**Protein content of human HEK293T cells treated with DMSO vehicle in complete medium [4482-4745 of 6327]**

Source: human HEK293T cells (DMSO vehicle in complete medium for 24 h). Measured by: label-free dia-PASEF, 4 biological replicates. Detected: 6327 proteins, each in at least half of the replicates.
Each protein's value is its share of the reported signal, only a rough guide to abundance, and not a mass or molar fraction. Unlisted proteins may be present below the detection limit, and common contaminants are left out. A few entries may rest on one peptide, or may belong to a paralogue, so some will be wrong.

| rank | gene | protein id | name | share (ppm) |
| --- | --- | --- | --- | --- |
| 4482 | MIER3 | Q7Z3K6 | Mesoderm induction early response protein 3 | 10 |
| 4483 | MFAP3 | P55082 | Microfibril-associated glycoprotein 3 | 10 |
| 4484 | OGFOD1 | Q8N543 | Prolyl 3-hydroxylase OGFOD1 | 10 |
| 4485 | UQCC6 | Q69YU5 | Ubiquinol-cytochrome c reductase complex assembly factor 6 | 10 |
| 4486 | KDM1A | O60341 | Lysine-specific histone demethylase 1A | 10 |
| 4487 | FMN2 | Q9NZ56 | Formin-2 | 10 |
| 4488 | ALX4 | Q9H161 | Homeobox protein aristaless-like 4 | 10 |
| 4489 | CFAP20 | Q9Y6A4 | Cilia- and flagella-associated protein 20 | 10 |
| 4490 | NAA25 | Q14CX7 | N-alpha-acetyltransferase 25, NatB auxiliary subunit | 10 |
| 4491 | ZNF740 | Q8NDX6 | Zinc finger protein 740 | 10 |
| 4492 | TMEM179B | Q7Z7N9 | Transmembrane protein 179B | 10 |
| 4493 | SCFD1 | Q8WVM8 | Sec1 family domain-containing protein 1 | 10 |
| 4494 | CDX2 | Q99626 | Homeobox protein CDX-2 | 10 |
| 4495 | PLCL2 | Q9UPR0 | Inactive phospholipase C-like protein 2 | 10 |
| 4496 | GTF2H2/GTF2H2C | Q13888 | General transcription factor IIH subunit 2 | 10 |
| 4497 | DST | Q03001 | Dystonin | 10 |
| 4498 | ITPKC | Q96DU7 | Inositol-trisphosphate 3-kinase C | 10 |
| 4499 | IMPDH1 | P20839 | Inosine-5'-monophosphate dehydrogenase 1 | 10 |
| 4500 | SMCHD1 | A6NHR9 | Structural maintenance of chromosomes flexible hinge domain-containing protein 1 | 10 |
| 4501 | PVR | P15151 | Poliovirus receptor | 10 |
| 4502 | SLC25A13 | Q9UJS0 | Electrogenic aspartate/glutamate antiporter SLC25A13, mitochondrial | 10 |
| 4503 | ATXN7 | O15265 | Ataxin-7 | 10 |
| 4504 | MARK3 | P27448 | MAP/microtubule affinity-regulating kinase 3 | 10 |
| 4505 | COA3 | Q9Y2R0 | Cytochrome c oxidase assembly factor 3 homolog, mitochondrial | 10 |
| 4506 | PITHD1 | Q9GZP4 | PITH domain-containing protein 1 | 10 |
| 4507 | ADAM17 | P78536 | Disintegrin and metalloproteinase domain-containing protein 17 | 10 |
| 4508 | RBAK | Q9NYW8 | RB-associated KRAB zinc finger protein | 10 |
| 4509 | BUD31 | P41223 | Protein BUD31 homolog | 10 |
| 4510 | DDX47 | Q9H0S4 | Probable ATP-dependent RNA helicase DDX47 | 10 |
| 4511 | DAP3 | P51398 | Small ribosomal subunit protein mS29 | 10 |
| 4512 | UGDH | O60701 | UDP-glucose 6-dehydrogenase | 10 |
| 4513 | TENM3 | Q9P273 | Teneurin-3 | 10 |
| 4514 | CHMP6 | Q96FZ7 | Charged multivesicular body protein 6 | 10 |
| 4515 | PTPN23 | Q9H3S7 | Tyrosine-protein phosphatase non-receptor type 23 | 10 |
| 4516 | RFC5 | P40937 | Replication factor C subunit 5 | 10 |
| 4517 | MAPK9 | P45984 | Mitogen-activated protein kinase 9 | 10 |
| 4518 | ZNF391 | Q9UJN7 | Zinc finger protein 391 | 10 |
| 4519 | SYPL1 | Q16563 | Synaptophysin-like protein 1 | 10 |
| 4520 | ZNF282 | Q9UDV7 | Zinc finger protein 282 | 10 |
| 4521 | USP28 | Q96RU2 | Ubiquitin carboxyl-terminal hydrolase 28 | 10 |
| 4522 | YPEL5 | P62699 | Protein yippee-like 5 | 10 |
| 4523 | BRAP | Q7Z569 | BRCA1-associated protein | 10 |
| 4524 | PTK2 | Q05397 | Focal adhesion kinase 1 | 10 |
| 4525 | REXO1 | Q8N1G1 | RNA exonuclease 1 homolog | 10 |
| 4526 | PRMT3 | O60678 | Protein arginine N-methyltransferase 3 | 10 |
| 4527 | ZNF275 | Q9NSD4 | Zinc finger protein 275 | 10 |
| 4528 | HDAC5 | Q9UQL6 | Histone deacetylase 5 | 10 |
| 4529 | ASH1L | Q9NR48 | Histone-lysine N-methyltransferase ASH1L | 10 |
| 4530 | LYSMD3 | Q7Z3D4 | LysM and putative peptidoglycan-binding domain-containing protein 3 | 10 |
| 4531 | FYTTD1 | Q96QD9 | UAP56-interacting factor | 10 |
| 4532 | NDUFS2 | O75306 | NADH dehydrogenase [ubiquinone] iron-sulfur protein 2, mitochondrial | 10 |
| 4533 | BAHD1 | Q8TBE0 | Bromo adjacent homology domain-containing 1 protein | 10 |
| 4534 | RFWD3 | Q6PCD5 | E3 ubiquitin-protein ligase RFWD3 | 10 |
| 4535 | TTC14 | Q96N46 | Tetratricopeptide repeat protein 14 | 10 |
| 4536 | NDUFB11 | Q9NX14 | NADH dehydrogenase [ubiquinone] 1 beta subcomplex subunit 11, mitochondrial | 10 |
| 4537 | PYGB | P11216 | Glycogen phosphorylase, brain form | 10 |
| 4538 | MYCBP2 | O75592 | E3 ubiquitin-protein ligase MYCBP2 | 10 |
| 4539 | MYEF2 | Q9P2K5 | Myelin expression factor 2 | 10 |
| 4540 | GLI3 | P10071 | Transcriptional activator GLI3 | 10 |
| 4541 | MCC | P23508 | Colorectal mutant cancer protein | 10 |
| 4542 | CITED2 | Q99967 | Cbp/p300-interacting transactivator 2 | 10 |
| 4543 | FTO | Q9C0B1 | Alpha-ketoglutarate-dependent dioxygenase FTO | 9.9 |
| 4544 | PRKAB1 | Q9Y478 | 5'-AMP-activated protein kinase subunit beta-1 | 9.9 |
| 4545 | CLPP | Q16740 | ATP-dependent Clp protease proteolytic subunit, mitochondrial | 9.9 |
| 4546 | ZCCHC3 | Q9NUD5 | Zinc finger CCHC domain-containing protein 3 | 9.9 |
| 4547 | DNM3 | Q9UQ16 | Dynamin-3 | 9.9 |
| 4548 | LMAN1 | P49257 | Protein ERGIC-53 | 9.9 |
| 4549 | R3HDM2 | Q9Y2K5 | R3H domain-containing protein 2 | 9.9 |
| 4550 | MAGOHB | Q96A72 | Protein mago nashi homolog 2 | 9.9 |
| 4551 | NFKB2 | Q00653 | Nuclear factor NF-kappa-B p100 subunit | 9.9 |
| 4552 | TBCD | Q9BTW9 | Tubulin-specific chaperone D | 9.9 |
| 4553 | SMARCA1 | P28370 | SWI/SNF-related matrix-associated actin-dependent regulator of chromatin subfamily A member 1 | 9.9 |
| 4554 | SFN | P31947 | 14-3-3 protein sigma | 9.9 |
| 4555 | FAM83H | Q6ZRV2 | Protein FAM83H | 9.9 |
| 4556 | LRIG2 | O94898 | Leucine-rich repeats and immunoglobulin-like domains protein 2 | 9.8 |
| 4557 | NCK2 | O43639 | Cytoplasmic protein NCK2 | 9.8 |
| 4558 | ZNF319 | Q9P2F9 | Zinc finger protein 319 | 9.8 |
| 4559 | DCTD | P32321 | Deoxycytidylate deaminase | 9.8 |
| 4560 | HADHB | P55084 | Trifunctional enzyme subunit beta, mitochondrial | 9.8 |
| 4561 | MLEC | Q14165 | Malectin | 9.8 |
| 4562 | MPP1 | Q00013 | 55 kDa erythrocyte membrane protein | 9.8 |
| 4563 | SYNGR1 | O43759 | Synaptogyrin-1 | 9.8 |
| 4564 | MPP2 | Q14168 | MAGUK p55 subfamily member 2 | 9.8 |
| 4565 | IARS2 | Q9NSE4 | Isoleucine--tRNA ligase, mitochondrial | 9.8 |
| 4566 | COL1A1 | P02452 | Collagen alpha-1(I) chain | 9.8 |
| 4567 | NRCAM | Q92823 | Neuronal cell adhesion molecule | 9.8 |
| 4568 | WDR4 | P57081 | tRNA (guanine-N(7)-)-methyltransferase non-catalytic subunit WDR4 | 9.8 |
| 4569 | ODR4 | Q5SWX8 | Protein odr-4 homolog | 9.8 |
| 4570 | SNX17 | Q15036 | Sorting nexin-17 | 9.8 |
| 4571 | DVL3 | Q92997 | Segment polarity protein dishevelled homolog DVL-3 | 9.8 |
| 4572 | CCDC82 | Q8N4S0 | Coiled-coil domain-containing protein 82 | 9.8 |
| 4573 | TESMIN | Q9Y4I5 | Tesmin | 9.8 |
| 4574 | YY1AP1 | Q9H869 | YY1-associated protein 1 | 9.8 |
| 4575 | MYO9B | Q13459 | Unconventional myosin-IXb | 9.8 |
| 4576 | CUL2 | Q13617 | Cullin-2 | 9.7 |
| 4577 | CENPE | Q02224 | Centromere-associated protein E | 9.7 |
| 4578 | MAP3K21 | Q5TCX8 | Mitogen-activated protein kinase kinase kinase 21 | 9.7 |
| 4579 | SIGIRR | Q6IA17 | Single Ig IL-1-related receptor | 9.7 |
| 4580 | NUB1 | Q9Y5A7 | NEDD8 ultimate buster 1 | 9.7 |
| 4581 | NOMO1 | Q15155 | BOS complex subunit NOMO1 | 9.7 |
| 4582 | APTX | Q7Z2E3 | Aprataxin | 9.7 |
| 4583 | DCXR | Q7Z4W1 | L-xylulose reductase | 9.7 |
| 4584 | ZNF747 | Q9BV97 | Zinc finger protein 747 | 9.7 |
| 4585 | KIN | O60870 | DNA/RNA-binding protein KIN17 | 9.7 |
| 4586 | TEX2 | Q8IWB9 | Testis-expressed protein 2 | 9.7 |
| 4587 | SAMD13 | Q5VXD3 | Sterile alpha motif domain-containing protein 13 | 9.7 |
| 4588 | ITPK1 | Q13572 | Inositol-tetrakisphosphate 1-kinase | 9.7 |
| 4589 | ROBO1 | Q9Y6N7 | Roundabout homolog 1 | 9.7 |
| 4590 | TRIM11 | Q96F44 | E3 ubiquitin-protein ligase TRIM11 | 9.7 |
| 4591 | CDKN1B | P46527 | Cyclin-dependent kinase inhibitor 1B | 9.7 |
| 4592 | CGNL1 | Q0VF96 | Cingulin-like protein 1 | 9.7 |
| 4593 | MFSD1 | Q9H3U5 | Lysosomal dipeptide transporter MFSD1 | 9.7 |
| 4594 | STXBP5 | Q5T5C0 | Syntaxin-binding protein 5 | 9.7 |
| 4595 | NUDCD1 | Q96RS6 | NudC domain-containing protein 1 | 9.7 |
| 4596 | PPP2R5C | Q13362 | Serine/threonine-protein phosphatase 2A 56 kDa regulatory subunit gamma isoform | 9.7 |
| 4597 | MAP3K3 | Q99759 | Mitogen-activated protein kinase kinase kinase 3 | 9.6 |
| 4598 | ERCC5 | P28715 | DNA excision repair protein ERCC-5 | 9.6 |
| 4599 | TMED9 | Q9BVK6 | Transmembrane emp24 domain-containing protein 9 | 9.6 |
| 4600 | TMED4 | Q7Z7H5 | Transmembrane emp24 domain-containing protein 4 | 9.6 |
| 4601 | AKNA | Q7Z591 | Microtubule organization protein AKNA | 9.6 |
| 4602 | KDM3A | Q9Y4C1 | Lysine-specific demethylase 3A | 9.6 |
| 4603 | ZNF45 | Q02386 | Zinc finger protein 45 | 9.6 |
| 4604 | NFKBIE | O00221 | NF-kappa-B inhibitor epsilon | 9.6 |
| 4605 | MRPS5 | P82675 | Small ribosomal subunit protein uS5m | 9.6 |
| 4606 | GAMT | Q14353 | Guanidinoacetate N-methyltransferase | 9.6 |
| 4607 | EIF2D | P41214 | Eukaryotic translation initiation factor 2D | 9.6 |
| 4608 | CHD9 | Q3L8U1 | Chromodomain-helicase-DNA-binding protein 9 | 9.6 |
| 4609 | CCSER2 | Q9H7U1 | Serine-rich coiled-coil domain-containing protein 2 | 9.6 |
| 4610 | LDAF1 | Q96B96 | Lipid droplet assembly factor 1 | 9.6 |
| 4611 | DNAJC5 | Q9H3Z4 | DnaJ homolog subfamily C member 5 | 9.6 |
| 4612 | CLGN | O14967 | Calmegin | 9.6 |
| 4613 | BARD1 | Q99728 | BRCA1-associated RING domain protein 1 | 9.6 |
| 4614 | MRPS14 | O60783 | Small ribosomal subunit protein uS14m | 9.6 |
| 4615 | WDR74 | Q6RFH5 | WD repeat-containing protein 74 | 9.6 |
| 4616 | CNTROB | Q8N137 | Centrobin | 9.6 |
| 4617 | GGA2 | Q9UJY4 | ADP-ribosylation factor-binding protein GGA2 | 9.6 |
| 4618 | CLCN7 | P51798 | H(+)/Cl(-) exchange transporter 7 | 9.6 |
| 4619 | ADGRL3 | Q9HAR2 | Adhesion G protein-coupled receptor L3 | 9.5 |
| 4620 | RAB31 | Q13636 | Ras-related protein Rab-31 | 9.5 |
| 4621 | TIMM29 | Q9BSF4 | Mitochondrial import inner membrane translocase subunit Tim29 | 9.5 |
| 4622 | TTLL4 | Q14679 | Tubulin monoglutamylase TTLL4 | 9.5 |
| 4623 | DHX57 | Q6P158 | Putative ATP-dependent RNA helicase DHX57 | 9.5 |
| 4624 | ZBTB8OS | Q8IWT0 | Protein archease | 9.5 |
| 4625 | SMIM20 | Q8N5G0 | Small integral membrane protein 20 | 9.5 |
| 4626 | ENOPH1 | Q9UHY7 | Enolase-phosphatase E1 | 9.5 |
| 4627 | RPL7L1 | Q6DKI1 | Ribosomal protein uL30-like | 9.5 |
| 4628 | FBLN1 | P23142 | Fibulin-1 | 9.5 |
| 4629 | AARSD1 | Q9BTE6 | Alanyl-tRNA editing protein Aarsd1 | 9.5 |
| 4630 | TAF5 | Q15542 | Transcription initiation factor TFIID subunit 5 | 9.5 |
| 4631 | TLK1 | Q9UKI8 | Serine/threonine-protein kinase tousled-like 1 | 9.5 |
| 4632 | SERPINB6 | P35237 | Serpin B6 | 9.4 |
| 4633 | PRIM1 | P49642 | DNA primase small subunit | 9.4 |
| 4634 | KAT6B | Q8WYB5 | Histone acetyltransferase KAT6B | 9.4 |
| 4635 | ADPRS | Q9NX46 | ADP-ribosylhydrolase ARH3 | 9.4 |
| 4636 | KYAT3 | Q6YP21 | Kynurenine--oxoglutarate transaminase 3 | 9.4 |
| 4637 | PAAF1 | Q9BRP4 | Proteasomal ATPase-associated factor 1 | 9.4 |
| 4638 | SLC6A15 | Q9H2J7 | Sodium-dependent neutral amino acid transporter B(0)AT2 | 9.4 |
| 4639 | TLE1 | Q04724 | Transducin-like enhancer protein 1 | 9.4 |
| 4640 | EIF4A2 | Q14240 | Eukaryotic initiation factor 4A-II | 9.4 |
| 4641 | SAAL1 | Q96ER3 | Protein SAAL1 | 9.4 |
| 4642 | ASCC2 | Q9H1I8 | Activating signal cointegrator 1 complex subunit 2 | 9.4 |
| 4643 | UNKL | Q9H9P5 | Putative E3 ubiquitin-protein ligase UNKL | 9.4 |
| 4644 | CACNA2D1 | P54289 | Voltage-dependent calcium channel subunit alpha-2/delta-1 | 9.4 |
| 4645 | ZBTB14 | O43829 | Zinc finger and BTB domain-containing protein 14 | 9.4 |
| 4646 | TAF9B | Q9HBM6 | Transcription initiation factor TFIID subunit 9B | 9.4 |
| 4647 | PPIL2 | Q13356 | RING-type E3 ubiquitin-protein ligase PPIL2 | 9.4 |
| 4648 | LEF1 | Q9UJU2 | Lymphoid enhancer-binding factor 1 | 9.4 |
| 4649 | VGF | O15240 | Neurosecretory protein VGF | 9.4 |
| 4650 | MICOS10 | Q5TGZ0 | MICOS complex subunit MIC10 | 9.4 |
| 4651 | SGO1 | Q5FBB7 | Shugoshin 1 | 9.4 |
| 4652 | HYCC2 | Q8IXS8 | Hyccin 2 | 9.3 |
| 4653 | ATP6V0A1 | Q93050 | V-type proton ATPase 116 kDa subunit a 1 | 9.3 |
| 4654 | EXOC6 | Q8TAG9 | Exocyst complex component 6 | 9.3 |
| 4655 | DNAJC10 | Q8IXB1 | DnaJ homolog subfamily C member 10 | 9.3 |
| 4656 | BMP4 | P12644 | Bone morphogenetic protein 4 | 9.3 |
| 4657 | RPS6KA3 | P51812 | Ribosomal protein S6 kinase alpha-3 | 9.3 |
| 4658 | QNG1 | Q5T6V5 | Queuosine 5'-phosphate N-glycosylase/hydrolase | 9.3 |
| 4659 | MYO6 | Q9UM54 | Unconventional myosin-VI | 9.3 |
| 4660 | HTT | P42858 | Huntingtin | 9.3 |
| 4661 | SLC38A2 | Q96QD8 | Sodium-coupled neutral amino acid symporter 2 | 9.3 |
| 4662 | POLK | Q9UBT6 | DNA polymerase kappa | 9.3 |
| 4663 | GRAMD1A | Q96CP6 | Protein Aster-A | 9.3 |
| 4664 | EPB41L1 | Q9H4G0 | Band 4.1-like protein 1 | 9.3 |
| 4665 | BTAF1 | O14981 | TATA-binding protein-associated factor 172 | 9.3 |
| 4666 | NUP37 | Q8NFH4 | Nucleoporin Nup37 | 9.3 |
| 4667 | SNTB2 | Q13425 | Beta-2-syntrophin | 9.2 |
| 4668 | FNDC3A | Q9Y2H6 | Fibronectin type-III domain-containing protein 3A | 9.2 |
| 4669 | RBM19 | Q9Y4C8 | Probable RNA-binding protein 19 | 9.2 |
| 4670 | NIT2 | Q9NQR4 | Omega-amidase NIT2 | 9.2 |
| 4671 | CC2D1B | Q5T0F9 | Coiled-coil and C2 domain-containing protein 1B | 9.2 |
| 4672 | ATP5PO | P48047 | ATP synthase peripheral stalk subunit OSCP, mitochondrial | 9.2 |
| 4673 | GLE1 | Q53GS7 | mRNA export factor GLE1 | 9.2 |
| 4674 | TM9SF3 | Q9HD45 | Transmembrane 9 superfamily member 3 | 9.2 |
| 4675 | CDK5RAP2 | Q96SN8 | CDK5 regulatory subunit-associated protein 2 | 9.2 |
| 4676 | ADO | Q96SZ5 | 2-aminoethanethiol dioxygenase | 9.2 |
| 4677 | ARMCX5 | Q6P1M9 | Armadillo repeat-containing X-linked protein 5 | 9.2 |
| 4678 | KHNYN | O15037 | Protein KHNYN | 9.2 |
| 4679 | IFT25 | Q9Y547 | Intraflagellar transport protein 25 homolog | 9.2 |
| 4680 | ENPP1 | P22413 | Ectonucleotide pyrophosphatase/phosphodiesterase family member 1 | 9.2 |
| 4681 | PYCR3 | Q53H96 | Pyrroline-5-carboxylate reductase 3 | 9.2 |
| 4682 | WIPI2 | Q9Y4P8 | WD repeat domain phosphoinositide-interacting protein 2 | 9.2 |
| 4683 | BRME1 | Q0VDD7 | Break repair meiotic recombinase recruitment factor 1 | 9.2 |
| 4684 | GALNS | P34059 | N-acetylgalactosamine-6-sulfatase | 9.2 |
| 4685 | NLN | Q9BYT8 | Neurolysin, mitochondrial | 9.2 |
| 4686 | M6PR | P20645 | Cation-dependent mannose-6-phosphate receptor | 9.2 |
| 4687 | ENKD1 | Q9H0I2 | Enkurin domain-containing protein 1 | 9.1 |
| 4688 | TXNL4A | P83876 | Thioredoxin-like protein 4A | 9.1 |
| 4689 | DDX11L8 | A8MPP1 | Putative ATP-dependent DNA helicase DDX11-like protein 8 | 9.1 |
| 4690 | PLXNB2 | O15031 | Plexin-B2 | 9.1 |
| 4691 | WIPF3 | A6NGB9 | WAS/WASL-interacting protein family member 3 | 9.1 |
| 4692 | ARHGAP11A | Q6P4F7 | Rho GTPase-activating protein 11A | 9.1 |
| 4693 | CDC6 | Q99741 | Cell division control protein 6 homolog | 9.1 |
| 4694 | CDK5 | Q00535 | Cyclin-dependent kinase 5 | 9.1 |
| 4695 | ZC3H6 | P61129 | Zinc finger CCCH domain-containing protein 6 | 9.1 |
| 4696 | GLIPR2 | Q9H4G4 | Golgi-associated plant pathogenesis-related protein 1 | 9.1 |
| 4697 | AJUBA | Q96IF1 | LIM domain-containing protein ajuba | 9.1 |
| 4698 | FAHD2A | Q96GK7 | Oxaloacetate tautomerase FAHD2A, mitochondrial | 9.1 |
| 4699 | XBP1 | P17861 | X-box-binding protein 1 | 9.1 |
| 4700 | STT3A | P46977 | Dolichyl-diphosphooligosaccharide--protein glycosyltransferase subunit STT3A | 9.1 |
| 4701 | PPM1E | Q8WY54 | Protein phosphatase 1E | 9 |
| 4702 | SEL1L | Q9UBV2 | Protein sel-1 homolog 1 | 9 |
| 4703 | MTMR4 | Q9NYA4 | Phosphatidylinositol-3,5-bisphosphate 3-phosphatase MTMR4 | 9 |
| 4704 | RPL22L1 | Q6P5R6 | Ribosomal protein eL22-like | 9 |
| 4705 | NEO1 | Q92859 | Neogenin | 9 |
| 4706 | LAGE3 | Q14657 | EKC/KEOPS complex subunit LAGE3 | 9 |
| 4707 | CDC20 | Q12834 | Cell division cycle protein 20 homolog | 9 |
| 4708 | ZCCHC17 | Q9NP64 | Zinc finger CCHC domain-containing protein 17 | 9 |
| 4709 | IL17RA | Q96F46 | Interleukin-17 receptor A | 9 |
| 4710 | ACOT13 | Q9NPJ3 | Acyl-coenzyme A thioesterase 13 | 9 |
| 4711 | CITED4 | Q96RK1 | Cbp/p300-interacting transactivator 4 | 9 |
| 4712 | BBC3 | Q96PG8 | Bcl-2-binding component 3, isoforms 3/4 | 9 |
| 4713 | ZBTB1 | Q9Y2K1 | Zinc finger and BTB domain-containing protein 1 | 9 |
| 4714 | SAMM50 | Q9Y512 | Sorting and assembly machinery component 50 homolog | 9 |
| 4715 | VPS26B | Q4G0F5 | Vacuolar protein sorting-associated protein 26B | 9 |
| 4716 | EEFSEC | P57772 | Selenocysteine-specific elongation factor | 8.9 |
| 4717 | ABRAXAS1 | Q6UWZ7 | BRCA1-A complex subunit Abraxas 1 | 8.9 |
| 4718 | CEP162 | Q5TB80 | Centrosomal protein of 162 kDa | 8.9 |
| 4719 | MVD | P53602 | Diphosphomevalonate decarboxylase | 8.9 |
| 4720 | RPL26L1 | Q9UNX3 | Ribosomal protein uL24-like | 8.9 |
| 4721 | RANBP6 | O60518 | Ran-binding protein 6 | 8.9 |
| 4722 | GGT7 | Q9UJ14 | Glutathione hydrolase 7 | 8.9 |
| 4723 | SLX4IP | Q5VYV7 | Protein SLX4IP | 8.9 |
| 4724 | KRBOX4 | Q5JUW0 | KRAB domain-containing protein 4 | 8.9 |
| 4725 | MBLAC1 | A4D2B0 | Metallo-beta-lactamase domain-containing protein 1 | 8.9 |
| 4726 | STRN3 | Q13033 | Striatin-3 | 8.9 |
| 4727 | ELP2 | Q6IA86 | Elongator complex protein 2 | 8.9 |
| 4728 | WDR82 | Q6UXN9 | WD repeat-containing protein 82 | 8.9 |
| 4729 | DAD1 | P61803 | Dolichyl-diphosphooligosaccharide--protein glycosyltransferase subunit DAD1 | 8.9 |
| 4730 | SLC25A3 | Q00325 | Solute carrier family 25 member 3 | 8.9 |
| 4731 | SLMAP | Q14BN4 | Sarcolemmal membrane-associated protein | 8.9 |
| 4732 | ESPNL | Q6ZVH7 | Espin-like protein | 8.9 |
| 4733 | SIAE | Q9HAT2 | Sialate O-acetylesterase | 8.8 |
| 4734 | MTFR2 | Q6P444 | Mitochondrial fission regulator 2 | 8.8 |
| 4735 | IRS1 | P35568 | Insulin receptor substrate 1 | 8.8 |
| 4736 | ORC3 | Q9UBD5 | Origin recognition complex subunit 3 | 8.8 |
| 4737 | RABGAP1L | Q5R372 | Rab GTPase-activating protein 1-like | 8.8 |
| 4738 | FOXJ2 | Q9P0K8 | Forkhead box protein J2 | 8.8 |
| 4739 | PRXL2A | Q9BRX8 | Peroxiredoxin-like 2A | 8.8 |
| 4740 | GYS1 | P13807 | Glycogen [starch] synthase, muscle | 8.8 |
| 4741 | MCCC2 | Q9HCC0 | Methylcrotonoyl-CoA carboxylase beta chain, mitochondrial | 8.8 |
| 4742 | ZBTB5 | O15062 | Zinc finger and BTB domain-containing protein 5 | 8.8 |
| 4743 | IDH2 | P48735 | Isocitrate dehydrogenase [NADP], mitochondrial | 8.8 |
| 4744 | FBF1 | Q8TES7 | Fas-binding factor 1 | 8.8 |
| 4745 | TUSC2 | O75896 | Tumor suppressor candidate 2 | 8.8 |